Title: C12orf10 C12orf10 protein, Homo sapiens

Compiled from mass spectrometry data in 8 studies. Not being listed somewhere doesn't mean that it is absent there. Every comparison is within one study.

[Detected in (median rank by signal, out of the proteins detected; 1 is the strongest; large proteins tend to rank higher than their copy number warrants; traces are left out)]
• brain microvascular endothelial cells  #1300 of 4400 (2 studies, 1000 to 1500)
• ReN-derived astrocytes  #980 of 2300 (1 study)
• CHME3 cells  #1300 of 3800 (1 study)
• NALM-6 cells  #2200 of 8100 (1 study)
• SEM cells  #3800 of 8100 (1 study)
• KCNR cells  #4600 of 8700 (1 study)
• Mast97 cells  #4600 of 8700 (1 study)
• MAST109 cells  #4700 of 8700 (1 study)
• K562 cells  #5700 of 8100 (1 study)

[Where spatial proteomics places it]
• cytosol  NCI-H2009 cells